Lung metabolites in male C57BL/6N mice on a 45% fat, sugar-containing diet versus low-fat chow

Male C57BL/6N mice aged 6–7 weeks were fed for 150 days either a high-fat diet with added sugar (45% of calories from fat) or a low-fat control chow (10% of calories from fat). The study asks how diet-induced obesity affects lung metabolism, in particular arginine and nitric oxide pathways relevant to asthma. Lungs were flash frozen, and derivatized extracts were profiled by gas chromatography time-of-flight mass spectrometry.

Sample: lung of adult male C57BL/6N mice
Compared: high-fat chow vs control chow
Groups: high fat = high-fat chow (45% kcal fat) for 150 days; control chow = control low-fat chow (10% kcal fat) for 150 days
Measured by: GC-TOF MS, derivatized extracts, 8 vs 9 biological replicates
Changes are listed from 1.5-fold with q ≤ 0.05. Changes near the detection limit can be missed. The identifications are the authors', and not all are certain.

Of 204 compounds compared, none was higher and 2 lower in “high fat” than in “control chow”.

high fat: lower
molecule	fold	consistent replicates
Palmitoleic acid	3.2×	8/8
1,5-Anhydroglucitol	2.2×	8/8

Palmitoleic acid, a product of stearoyl-CoA desaturase, is lower, as is 1,5-anhydroglucitol, whose levels fall with a higher glucose load. The lung holds much blood, so part of these changes may come from circulating metabolites.